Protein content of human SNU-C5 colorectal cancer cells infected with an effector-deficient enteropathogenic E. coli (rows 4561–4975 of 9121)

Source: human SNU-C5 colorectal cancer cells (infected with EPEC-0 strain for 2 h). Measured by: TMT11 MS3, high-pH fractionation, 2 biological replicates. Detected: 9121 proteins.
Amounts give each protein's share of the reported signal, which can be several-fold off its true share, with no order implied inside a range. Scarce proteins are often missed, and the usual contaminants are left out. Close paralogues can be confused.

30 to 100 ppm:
Gene	Name	Organism
ADGRG6	Adhesion G-protein coupled receptor G6	Homo sapiens
ADISSP	Adipose-secreted signaling protein	Homo sapiens
ANAPC10	Anaphase-promoting complex subunit 10	Homo sapiens
ansB	L-asparaginase 2	Escherichia coli
arcA	Aerobic respiration control protein ArcA	Escherichia coli
ATF7IP	Activating transcription factor 7-interacting protein 1	Homo sapiens
ATP5IF1	ATPase inhibitor, mitochondrial	Homo sapiens
AXL	Tyrosine-protein kinase receptor UFO	Homo sapiens
BIN3	Bridging integrator 3	Homo sapiens
BLOC1S5	Biogenesis of lysosome-related organelles complex 1 subunit 5	Homo sapiens
BRI3BP	BRI3-binding protein	Homo sapiens
C5orf24	UPF0461 protein C5orf24	Homo sapiens
CADPS2	Calcium-dependent secretion activator 2	Homo sapiens
CAMKK2	Calcium/calmodulin-dependent protein kinase kinase 2	Homo sapiens
CASC3	Protein CASC3	Homo sapiens
CCNB2	G2/mitotic-specific cyclin-B2	Homo sapiens
CCNH	Cyclin-H	Homo sapiens
CDC42EP1	Cdc42 effector protein 1	Homo sapiens
CDK5RAP1	Mitochondrial tRNA methylthiotransferase CDK5RAP1	Homo sapiens
CENPU	Centromere protein U	Homo sapiens
CEPT1	Choline/ethanolaminephosphotransferase 1	Homo sapiens
CERS6	Ceramide synthase 6	Homo sapiens
CETN3	Centrin-3	Homo sapiens
CHD2	Chromodomain-helicase-DNA-binding protein 2	Homo sapiens
CLASRP	CLK4-associating serine/arginine rich protein	Homo sapiens
CLK3	Dual specificity protein kinase CLK3	Homo sapiens
CNOT4	CCR4-NOT transcription complex subunit 4	Homo sapiens
COG8	Conserved oligomeric Golgi complex subunit 8	Homo sapiens
COMMD2	COMM domain-containing protein 2	Homo sapiens
CRABP2	Cellular retinoic acid-binding protein 2	Homo sapiens
cspA	Cold shock protein CspA	Escherichia coli
CTDP1	RNA polymerase II subunit A C-terminal domain phosphatase	Homo sapiens
CTU2	Cytoplasmic tRNA 2-thiolation protein 2	Homo sapiens
dapD	2,3,4,5-tetrahydropyridine-2,6-dicarboxylate N-succinyltransferase	Escherichia coli
ddlA	D-alanine--D-alanine ligase A	Escherichia coli
deoB	Phosphopentomutase	Escherichia coli
DNAJC16	DnaJ homolog subfamily C member 16	Homo sapiens
DNTTIP1	Deoxynucleotidyltransferase terminal-interacting protein 1	Homo sapiens
DPH6	Diphthine--ammonia ligase	Homo sapiens
DUSP11	RNA/RNP complex-1-interacting phosphatase	Homo sapiens
EAF1	ELL-associated factor 1	Homo sapiens
ECSIT	Evolutionarily conserved signaling intermediate in Toll pathway, mitochondrial	Homo sapiens
EI24	Etoposide-induced protein 2.4 homolog	Homo sapiens
entC	Isochorismate synthase EntC	Escherichia coli
EOGT	EGF domain-specific O-linked N-acetylglucosamine transferase	Homo sapiens
EPB41L5	Band 4.1-like protein 5	Homo sapiens
FAHD2A	Oxaloacetate tautomerase FAHD2A, mitochondrial	Homo sapiens
FAM111B	Serine protease FAM111B	Homo sapiens
FAM83F	Protein FAM83F	Homo sapiens
FBXW11	F-box/WD repeat-containing protein 11	Homo sapiens
FOCAD	Focadhesin	Homo sapiens
FSAF1	40S small subunit processome assembly factor 1	Homo sapiens
GABPB1	GA-binding protein subunit beta-1	Homo sapiens
GALNT4	Polypeptide N-acetylgalactosaminyltransferase 4	Homo sapiens
GAN	Gigaxonin	Homo sapiens
GDPD3	Lysophospholipase D GDPD3	Homo sapiens
glmM	Phosphoglucosamine mutase	Escherichia coli
glnH	Glutamine-binding periplasmic protein	Escherichia coli
gltI	Glutamate/aspartate import solute-binding protein	Escherichia coli
GMPR2	GMP reductase 2	Homo sapiens
GOSR2	Golgi SNAP receptor complex member 2	Homo sapiens
GTF2E1	General transcription factor IIE subunit 1	Homo sapiens
GTPBP6	Putative GTP-binding protein 6	Homo sapiens
HABP4	Intracellular hyaluronan-binding protein 4	Homo sapiens
hemL	Glutamate-1-semialdehyde 2,1-aminomutase	Escherichia coli
hflK	Modulator of FtsH protease HflK	Escherichia coli
HMGN5	High mobility group nucleosome-binding domain-containing protein 5	Homo sapiens
HOXB6	Homeobox protein Hox-B6	Homo sapiens
IFI35	Interferon-induced 35 kDa protein	Homo sapiens
IFRD2	Interferon-related developmental regulator 2	Homo sapiens
IRF6	Interferon regulatory factor 6	Homo sapiens
iscU	Iron-sulfur cluster assembly scaffold protein IscU	Escherichia coli
JMJD6	Bifunctional arginine demethylase and lysyl-hydroxylase JMJD6	Homo sapiens
KBTBD2	Kelch repeat and BTB domain-containing protein 2	Homo sapiens
KIAA2013	Uncharacterized protein KIAA2013	Homo sapiens
KLF5	Krueppel-like factor 5	Homo sapiens
KLHDC4	Kelch domain-containing protein 4	Homo sapiens
LNPK	Endoplasmic reticulum junction formation protein lunapark	Homo sapiens
LPIN1	Phosphatidate phosphatase LPIN1	Homo sapiens
luxS	S-ribosylhomocysteine lyase	Escherichia coli
MANEAL	Glycoprotein endo-alpha-1,2-mannosidase-like protein	Homo sapiens
MAPK8	Mitogen-activated protein kinase 8	Homo sapiens
MAZ	Myc-associated zinc finger protein	Homo sapiens
MBNL1	Muscleblind-like protein 1	Homo sapiens
MED6	Mediator of RNA polymerase II transcription subunit 6	Homo sapiens
MITD1	MIT domain-containing protein 1	Homo sapiens
MMTAG2	Multiple myeloma tumor-associated protein 2	Homo sapiens
MPG	DNA-3-methyladenine glycosylase	Homo sapiens
mprA	Transcriptional repressor MprA	Escherichia coli
MRPL34	Large ribosomal subunit protein bL34m	Homo sapiens
MRPL51	Large ribosomal subunit protein mL51	Homo sapiens
MRPL57	Large ribosomal subunit protein mL63	Homo sapiens
MRTFB	Myocardin-related transcription factor B	Homo sapiens
MST1R	Macrophage-stimulating protein receptor	Homo sapiens
MTARC1	Mitochondrial amidoxime-reducing component 1	Homo sapiens
MYD88	Myeloid differentiation primary response protein MyD88	Homo sapiens
NAXD	ATP-dependent (S)-NAD(P)H-hydrate dehydratase	Homo sapiens
ndh	Type II NADH:quinone oxidoreductase	Escherichia coli
NDUFC2	NADH dehydrogenase [ubiquinone] 1 subunit C2	Homo sapiens
NDUFV3	NADH dehydrogenase [ubiquinone] flavoprotein 3, mitochondrial	Homo sapiens
NEU1	Sialidase-1	Homo sapiens
nfsB	Oxygen-insensitive NAD(P)H nitroreductase	Escherichia coli
NGDN	Neuroguidin	Homo sapiens
PACS1	Phosphofurin acidic cluster sorting protein 1	Homo sapiens
PC	Pyruvate carboxylase, mitochondrial	Homo sapiens
PDK1	[Pyruvate dehydrogenase (acetyl-transferring)] kinase isozyme 1, mitochondrial	Homo sapiens
pepA	Cytosol aminopeptidase	Escherichia coli
PIGK	GPI-anchor transamidase	Homo sapiens
PLAU	Urokinase-type plasminogen activator	Homo sapiens
POGLUT1	Protein O-glucosyltransferase 1	Homo sapiens
POLE4	DNA polymerase epsilon subunit 4	Homo sapiens
POLR3F	DNA-directed RNA polymerase III subunit RPC6	Homo sapiens
PPIC	Peptidyl-prolyl cis-trans isomerase C	Homo sapiens
PRR12	Proline-rich protein 12	Homo sapiens
PTDSS1	Phosphatidylserine synthase 1	Homo sapiens
PTGR3	Prostaglandin reductase 3	Homo sapiens
purM	Phosphoribosylformylglycinamidine cyclo-ligase	Escherichia coli
RAB3D	Ras-related protein Rab-3D	Homo sapiens
RABIF	Guanine nucleotide exchange factor MSS4	Homo sapiens
RECQL4	ATP-dependent DNA helicase Q4	Homo sapiens
RELL1	RELT-like protein 1	Homo sapiens
ridA	2-iminobutanoate/2-iminopropanoate deaminase	Escherichia coli
RNF126	E3 ubiquitin-protein ligase RNF126	Homo sapiens
rplR	Large ribosomal subunit protein uL18	Escherichia coli
rplT	Large ribosomal subunit protein bL20	Escherichia coli
rpmG	Large ribosomal subunit protein bL33	Escherichia coli
RREB1	Ras-responsive element-binding protein 1	Homo sapiens
RRN3	RNA polymerase I-specific transcription initiation factor RRN3	Homo sapiens
SAP130	Histone deacetylase complex subunit SAP130	Homo sapiens
SCAMP2	Secretory carrier-associated membrane protein 2	Homo sapiens
SELENOH	Selenoprotein H	Homo sapiens
serA	D-3-phosphoglycerate dehydrogenase	Escherichia coli
SH3BGRL2	SH3 domain-binding glutamic acid-rich-like protein 2	Homo sapiens
SINHCAF	SIN3-HDAC complex-associated factor	Homo sapiens
SIRT1	NAD-dependent protein deacetylase sirtuin-1	Homo sapiens
SLC30A5	Proton-coupled zinc antiporter SLC30A5	Homo sapiens
SLC35F6	Solute carrier family 35 member F6	Homo sapiens
SMAD2	Mothers against decapentaplegic homolog 2	Homo sapiens
SMAD5	Mothers against decapentaplegic homolog 5	Homo sapiens
SMG5	Nonsense-mediated mRNA decay factor SMG5	Homo sapiens
SMPDL3B	Acid sphingomyelinase-like phosphodiesterase 3b	Homo sapiens
SPIN1	Spindlin-1	Homo sapiens
SPRYD4	SPRY domain-containing protein 4	Homo sapiens
SRXN1	Sulfiredoxin-1	Homo sapiens
sucD	Succinate--CoA ligase [ADP-forming] subunit alpha	Escherichia coli
suhB	Nus factor SuhB	Escherichia coli
TAF10	Transcription initiation factor TFIID subunit 10	Homo sapiens
TAF12	Transcription initiation factor TFIID subunit 12	Homo sapiens
TBC1D2B	TBC1 domain family member 2B	Homo sapiens
TBX3	T-box transcription factor TBX3	Homo sapiens
TCF12	Transcription factor 12	Homo sapiens
TENT4B	Terminal nucleotidyltransferase 4B	Homo sapiens
TGS1	Trimethylguanosine synthase	Homo sapiens
TNFAIP2	Tumor necrosis factor alpha-induced protein 2	Homo sapiens
TOE1	Target of EGR1 protein 1	Homo sapiens
TOM1	Target of Myb1 membrane trafficking protein	Homo sapiens
TOPBP1	DNA topoisomerase 2-binding protein 1	Homo sapiens
TPM1	Tropomyosin alpha-1 chain	Homo sapiens
TRMT61A	tRNA (adenine(58)-N(1))-methyltransferase catalytic subunit TRMT61A	Homo sapiens
TSC22D1	TSC22 domain family protein 1	Homo sapiens
TSPAN8	Tetraspanin-8	Homo sapiens
TSPYL1	Testis-specific Y-encoded-like protein 1	Homo sapiens
TUBGCP4	Gamma-tubulin complex component 4	Homo sapiens
UNK	RING finger protein unkempt homolog	Homo sapiens
UQCC1	Ubiquinol-cytochrome c reductase complex assembly factor 1	Homo sapiens
USP11	Ubiquitin carboxyl-terminal hydrolase 11	Homo sapiens
USP4	Ubiquitin carboxyl-terminal hydrolase 4	Homo sapiens
VKORC1	Vitamin K epoxide reductase complex subunit 1	Homo sapiens
WIZ	Protein Wiz	Homo sapiens
zapG	Z-ring associated protein G	Escherichia coli
ZBTB1	Zinc finger and BTB domain-containing protein 1	Homo sapiens
ZBTB33	Transcriptional regulator Kaiso	Homo sapiens
ZBTB7B	Zinc finger and BTB domain-containing protein 7B	Homo sapiens
ZCCHC4	rRNA N(6)-adenosine-methyltransferase ZCCHC4	Homo sapiens
ZDHHC13	Palmitoyltransferase ZDHHC13	Homo sapiens

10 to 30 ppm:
Gene	Protein name	Organism
ABCB10	ATP-binding cassette sub-family B member 10, mitochondrial	Homo sapiens
ABLIM3	Actin-binding LIM protein 3	Homo sapiens
ACP6	Lysophosphatidic acid phosphatase type 6	Homo sapiens
acrB	Multidrug efflux pump subunit AcrB	Escherichia coli
ADAM17	Disintegrin and metalloproteinase domain-containing protein 17	Homo sapiens
ADD3	Gamma-adducin	Homo sapiens
ADNP2	Activity-dependent neuroprotector homeobox protein 2	Homo sapiens
ALG13	UDP-N-acetylglucosamine transferase subunit ALG13	Homo sapiens
ALG8	Dolichyl pyrophosphate Glc1Man9GlcNAc2 alpha-1,3-glucosyltransferase	Homo sapiens
ANAPC4	Anaphase-promoting complex subunit 4	Homo sapiens
AP1S2	AP-1 complex subunit sigma-2	Homo sapiens
argS	Arginine--tRNA ligase	Escherichia coli
ARHGAP45	Rho GTPase-activating protein 45	Homo sapiens
ARMC8	Armadillo repeat-containing protein 8	Homo sapiens
ASRGL1	Isoaspartyl peptidase/L-asparaginase	Homo sapiens
ATG2B	Autophagy-related protein 2 homolog B	Homo sapiens
ATP6V1G1	V-type proton ATPase subunit G 1	Homo sapiens
AUH	Methylglutaconyl-CoA hydratase, mitochondrial	Homo sapiens
B3GLCT	Beta-1,3-glucosyltransferase	Homo sapiens
BBX	HMG box transcription factor BBX	Homo sapiens
BCAM	Basal cell adhesion molecule	Homo sapiens
BOLA3	BolA-like protein 3	Homo sapiens
BPHL	Serine hydrolase BPHL	Homo sapiens
BRMS1L	Breast cancer metastasis-suppressor 1-like protein	Homo sapiens
BSDC1	BSD domain-containing protein 1	Homo sapiens
BUD13	BUD13 homolog	Homo sapiens
C1orf52	UPF0690 protein C1orf52	Homo sapiens
CALCOCO1	Calcium-binding and coiled-coil domain-containing protein 1	Homo sapiens
CAV2	Caveolin-2	Homo sapiens
CAVIN1	Caveolae-associated protein 1	Homo sapiens
CBR4	3-oxoacyl-[acyl-carrier-protein] reductase	Homo sapiens
CBX4	E3 SUMO-protein ligase CBX4	Homo sapiens
CCDC59	Thyroid transcription factor 1-associated protein 26	Homo sapiens
CCDC9	Coiled-coil domain-containing protein 9	Homo sapiens
CD151	CD151 antigen	Homo sapiens
CDCA5	Sororin	Homo sapiens
CDK5RAP2	CDK5 regulatory subunit-associated protein 2	Homo sapiens
CDK6	Cyclin-dependent kinase 6	Homo sapiens
CHCHD1	Small ribosomal subunit protein mS37	Homo sapiens
CHKA	Choline kinase alpha	Homo sapiens
CLP1	Polyribonucleotide 5'-hydroxyl-kinase Clp1	Homo sapiens
CNOT11	CCR4-NOT transcription complex subunit 11	Homo sapiens
CNOT6	CCR4-NOT transcription complex subunit 6	Homo sapiens
COBLL1	Cordon-bleu protein-like 1	Homo sapiens
COQ3	Ubiquinone biosynthesis O-methyltransferase, mitochondrial	Homo sapiens
COX20	Cytochrome c oxidase assembly protein COX20, mitochondrial	Homo sapiens
CRLF3	Cytokine receptor-like factor 3	Homo sapiens
CWF19L2	CWF19-like protein 2	Homo sapiens
CXXC1	CXXC-type zinc finger protein 1	Homo sapiens
DAGLB	Diacylglycerol lipase-beta	Homo sapiens
damX	Cell division protein DamX	Escherichia coli
dapA	4-hydroxy-tetrahydrodipicolinate synthase	Escherichia coli
DAXX	Death domain-associated protein 6	Homo sapiens
DCP1B	mRNA-decapping enzyme 1B	Homo sapiens
DDHD1	Phospholipase DDHD1	Homo sapiens
DDX19B	ATP-dependent RNA helicase DDX19B	Homo sapiens
DGKE	Diacylglycerol kinase epsilon	Homo sapiens
DIS3L	DIS3-like exonuclease 1	Homo sapiens
DNAJB2	DnaJ homolog subfamily B member 2	Homo sapiens
DNLZ	DNL-type zinc finger protein	Homo sapiens
DPCD	Protein DPCD	Homo sapiens
DPH1	2-(3-amino-3-carboxypropyl)histidine synthase subunit 1	Homo sapiens
DUS2	tRNA-dihydrouridine(20) synthase [NAD(P)+]-like	Homo sapiens
DYRK1A	Dual specificity tyrosine-phosphorylation-regulated kinase 1A	Homo sapiens
eda	KHG/KDPG aldolase	Escherichia coli
EDEM3	ER degradation-enhancing alpha-mannosidase-like protein 3	Homo sapiens
EFNB2	Ephrin-B2	Homo sapiens
EMC4	ER membrane protein complex subunit 4	Homo sapiens
EMSY	BRCA2-interacting transcriptional repressor EMSY	Homo sapiens
entA	2,3-dihydro-2,3-dihydroxybenzoate dehydrogenase	Escherichia coli
EPN2	Epsin-2	Homo sapiens
ERI1	3'-5' exoribonuclease 1	Homo sapiens
EXOG	Nuclease EXOG, mitochondrial	Homo sapiens
F8A1	40-kDa huntingtin-associated protein	Homo sapiens
fabD	Malonyl CoA-acyl carrier protein transacylase	Escherichia coli
FAM83G	Protein FAM83G	Homo sapiens
FBLIM1	Filamin-binding LIM protein 1	Homo sapiens
GATB	Glutamyl-tRNA(Gln) amidotransferase subunit B, mitochondrial	Homo sapiens
GINS2	DNA replication complex GINS protein PSF2	Homo sapiens
glnS	Glutamine--tRNA ligase	Escherichia coli
GNA12	Guanine nucleotide-binding protein subunit alpha-12	Homo sapiens
GOLT1B	Vesicle transport protein GOT1B	Homo sapiens
GPN1	GPN-loop GTPase 1	Homo sapiens
GSPT2	Eukaryotic peptide chain release factor GTP-binding subunit ERF3B	Homo sapiens
HDHD2	Haloacid dehalogenase-like hydrolase domain-containing protein 2	Homo sapiens
hemB	Delta-aminolevulinic acid dehydratase	Escherichia coli
HERC1	Probable E3 ubiquitin-protein ligase HERC1	Homo sapiens
HIRA	Protein HIRA	Homo sapiens
hisS	Histidine--tRNA ligase	Escherichia coli
HOMER3	Homer protein homolog 3	Homo sapiens
HPS3	BLOC-2 complex member HPS3	Homo sapiens
IBTK	Inhibitor of Bruton tyrosine kinase	Homo sapiens
ihfA	Integration host factor subunit alpha	Escherichia coli
INPP5F	Phosphatidylinositide phosphatase SAC2	Homo sapiens
INTS2	Integrator complex subunit 2	Homo sapiens
IRAK4	Interleukin-1 receptor-associated kinase 4	Homo sapiens
IRS2	Insulin receptor substrate 2	Homo sapiens
ISCA1	Iron-sulfur cluster assembly 1 homolog, mitochondrial	Homo sapiens
ISCA2	Iron-sulfur cluster assembly 2 homolog, mitochondrial	Homo sapiens
ITPKC	Inositol-trisphosphate 3-kinase C	Homo sapiens
KATNA1	Katanin p60 ATPase-containing subunit A1	Homo sapiens
kbl	2-amino-3-ketobutyrate coenzyme A ligase	Escherichia coli
KNTC1	Kinetochore-associated protein 1	Homo sapiens
LGALSL	Galectin-related protein	Homo sapiens
LIN54	Protein lin-54 homolog	Homo sapiens
MADD	MAP kinase-activating death domain protein	Homo sapiens
MAFF	Transcription factor MafF	Homo sapiens
MAN1A2	Mannosyl-oligosaccharide 1,2-alpha-mannosidase IB	Homo sapiens
manX	PTS system mannose-specific EIIAB component	Escherichia coli
MBD1	Methyl-CpG-binding domain protein 1	Homo sapiens
mdoG	Glucans biosynthesis protein G	Escherichia coli
MED20	Mediator of RNA polymerase II transcription subunit 20	Homo sapiens
METTL5	rRNA N(6)-adenosine-methyltransferase METTL5	Homo sapiens
METTL9	Protein-L-histidine N-pros-methyltransferase	Homo sapiens
MFSD10	Major facilitator superfamily domain-containing protein 10	Homo sapiens
mglB	D-galactose/methyl-galactoside binding periplasmic protein MglB	Escherichia coli
MIA2	Melanoma inhibitory activity protein 2	Homo sapiens
MPZL1	Myelin protein zero-like protein 1	Homo sapiens
MRPL35	Large ribosomal subunit protein bL35m	Homo sapiens
MTCH1	Mitochondrial carrier homolog 1	Homo sapiens
mukB	Chromosome partition protein MukB	Escherichia coli
MUL1	Mitochondrial ubiquitin ligase activator of NFKB 1	Homo sapiens
NAA16	N-alpha-acetyltransferase 16, NatA auxiliary subunit	Homo sapiens
NCOA7	Nuclear receptor coactivator 7	Homo sapiens
NFX1	Transcriptional repressor NF-X1	Homo sapiens
NIT1	Deaminated glutathione amidase	Homo sapiens
NMI	N-myc-interactor	Homo sapiens
NPAT	Protein NPAT	Homo sapiens
NPC1	NPC intracellular cholesterol transporter 1	Homo sapiens
NSMCE4A	Non-structural maintenance of chromosomes element 4 homolog A	Homo sapiens
NUBP1	Cytosolic Fe-S cluster assembly factor NUBP1	Homo sapiens
NUDT16L1	Tudor-interacting repair regulator protein	Homo sapiens
P3H1	Prolyl 3-hydroxylase 1	Homo sapiens
PAXX	Protein PAXX	Homo sapiens
PDCD4	Programmed cell death protein 4	Homo sapiens
PDE4DIP	Myomegalin	Homo sapiens
PEF1	Peflin	Homo sapiens
pepB	Peptidase B	Escherichia coli
pheS	Phenylalanine--tRNA ligase alpha subunit	Escherichia coli
PHKA1	Phosphorylase b kinase regulatory subunit alpha, skeletal muscle isoform	Homo sapiens
PIR	Pirin	Homo sapiens
PITPNC1	Cytoplasmic phosphatidylinositol transfer protein 1	Homo sapiens
PLGRKT	Plasminogen receptor (KT)	Homo sapiens
pntA	NAD(P) transhydrogenase subunit alpha	Escherichia coli
POP4	Ribonuclease P protein subunit p29	Homo sapiens
ppiB	Peptidyl-prolyl cis-trans isomerase B	Escherichia coli
PPP1R9A	Neurabin-1	Homo sapiens
ppsA	Phosphoenolpyruvate synthase	Escherichia coli
PRKD2	Serine/threonine-protein kinase D2	Homo sapiens
PRMT7	Protein arginine N-methyltransferase 7	Homo sapiens
PSMB9	Proteasome subunit beta type-9	Homo sapiens
PSMG4	Proteasome assembly chaperone 4	Homo sapiens
PTP4A1	Protein tyrosine phosphatase type IVA 1	Homo sapiens
purF	Amidophosphoribosyltransferase	Escherichia coli
R3HCC1	R3H and coiled-coil domain-containing protein 1	Homo sapiens
RAB3IP	Rab-3A-interacting protein	Homo sapiens
RAB5B	Ras-related protein Rab-5B	Homo sapiens
RAB9A	Ras-related protein Rab-9A	Homo sapiens
RADX	RPA-related protein RADX	Homo sapiens
RALGAPA1	Ral GTPase-activating protein subunit alpha-1	Homo sapiens
RAP2C	Ras-related protein Rap-2c	Homo sapiens
RASSF1	Ras association domain-containing protein 1	Homo sapiens
RBBP9	Serine hydrolase RBBP9	Homo sapiens
REL	Proto-oncogene c-Rel	Homo sapiens
RIN1	Ras and Rab interactor 1	Homo sapiens
RMND1	Required for meiotic nuclear division protein 1 homolog	Homo sapiens
rnb	Exoribonuclease 2	Escherichia coli
RNF31	E3 ubiquitin-protein ligase RNF31	Homo sapiens
RPAP2	Putative RNA polymerase II subunit B1 CTD phosphatase RPAP2	Homo sapiens
rplU	Large ribosomal subunit protein bL21	Escherichia coli
rpoD	RNA polymerase sigma factor RpoD	Escherichia coli
rpoZ	DNA-directed RNA polymerase subunit omega	Escherichia coli
RPP40	Ribonuclease P protein subunit p40	Homo sapiens
rpsO	Small ribosomal subunit protein uS15	Escherichia coli
rpsU	Small ribosomal subunit protein bS21	Escherichia coli
RPUSD4	Pseudouridylate synthase RPUSD4, mitochondrial	Homo sapiens
RRAGC	Ras-related GTP-binding protein C	Homo sapiens
RRAS	Ras-related protein R-Ras	Homo sapiens
S100A3	Protein S100-A3	Homo sapiens
SAMD1	Sterile alpha motif domain-containing protein 1	Homo sapiens
SCARB1	Scavenger receptor class B member 1	Homo sapiens
sdhA	Succinate dehydrogenase flavoprotein subunit	Escherichia coli
SEC11C	Signal peptidase complex catalytic subunit SEC11C	Homo sapiens
SERINC3	Serine incorporator 3	Homo sapiens
SH3RF1	E3 ubiquitin-protein ligase SH3RF1	Homo sapiens
SLC12A9	Solute carrier family 12 member 9	Homo sapiens
SLC25A32	Solute carrier family 25 member 32	Homo sapiens
SLC25A6	ADP/ATP translocase 3	Homo sapiens
SLC30A9	Proton-coupled zinc antiporter SLC30A9, mitochondrial	Homo sapiens
SLC39A10	Zinc transporter ZIP10	Homo sapiens
SLC67A1	Solute carrier family 67 member A1	Homo sapiens
SLX9	Ribosome biogenesis protein SLX9 homolog	Homo sapiens
slyB	Outer membrane lipoprotein SlyB	Escherichia coli
SMARCA2	SWI/SNF-related matrix-associated actin-dependent regulator of chromatin subfamily A member 2	Homo sapiens
SMG6	Telomerase-binding protein EST1A	Homo sapiens
SOS1	Son of sevenless homolog 1	Homo sapiens
SPATS2	Spermatogenesis-associated serine-rich protein 2	Homo sapiens
SPCS1	Signal peptidase complex subunit 1	Homo sapiens
SPRYD7	SPRY domain-containing protein 7	Homo sapiens
SRPK2	SRSF protein kinase 2	Homo sapiens
STK38	Serine/threonine-protein kinase 38	Homo sapiens
TAF1	Transcription initiation factor TFIID subunit 1	Homo sapiens
TAF6L	TAF6-like RNA polymerase II p300/CBP-associated factor-associated factor 65 kDa subunit 6L	Homo sapiens
TAMM41	Phosphatidate cytidylyltransferase, mitochondrial	Homo sapiens
TANGO6	Transport and Golgi organization protein 6 homolog	Homo sapiens
TBC1D10B	TBC1 domain family member 10B	Homo sapiens
TBP	TATA-box-binding protein	Homo sapiens
TDP1	Tyrosyl-DNA phosphodiesterase 1	Homo sapiens
TEAD1	Transcriptional enhancer factor TEF-1	Homo sapiens
TFAP4	Transcription factor AP-4	Homo sapiens
TGFA	Protransforming growth factor alpha	Homo sapiens
TIA1	Cytotoxic granule associated RNA binding protein TIA1	Homo sapiens
TIPIN	TIMELESS-interacting protein	Homo sapiens
TLK2	Serine/threonine-protein kinase tousled-like 2	Homo sapiens
TMEM184B	Transmembrane protein 184B	Homo sapiens
TMEM87B	Transmembrane protein 87B	Homo sapiens
TMOD2	Tropomodulin-2	Homo sapiens
TPD52L1	Tumor protein D53	Homo sapiens
traT	TraT complement resistance protein	Escherichia coli
TRIM5	Tripartite motif-containing protein 5	Homo sapiens
trxB	Thioredoxin reductase	Escherichia coli
TSEN2	tRNA-splicing endonuclease subunit Sen2	Homo sapiens
TSPAN6	Tetraspanin-6	Homo sapiens
TSPO	Translocator protein	Homo sapiens
TTC9C	Tetratricopeptide repeat protein 9C	Homo sapiens
TWSG1	Twisted gastrulation protein homolog 1	Homo sapiens
UAP1L1	UDP-N-acetylhexosamine pyrophosphorylase-like protein 1	Homo sapiens
UBE2G2	Ubiquitin-conjugating enzyme E2 G2	Homo sapiens
UBE2R2	Ubiquitin-conjugating enzyme E2 R2	Homo sapiens
UNC93B1	Protein unc-93 homolog B1	Homo sapiens
USP13	Ubiquitin carboxyl-terminal hydrolase 13	Homo sapiens
VPS13D	Intermembrane lipid transfer protein VPS13D	Homo sapiens
WBP2	WW domain-binding protein 2	Homo sapiens
WDR73	Integrator complex assembly factor WDR73	Homo sapiens
WDR81	WD repeat-containing protein 81	Homo sapiens
WLS	Protein wntless homolog	Homo sapiens
XIAP	E3 ubiquitin-protein ligase XIAP	Homo sapiens
ychF	Ribosome-binding ATPase YchF	Escherichia coli
yfbU	UPF0304 protein YfbU	Escherichia coli
ZNF281	Zinc finger protein 281	Homo sapiens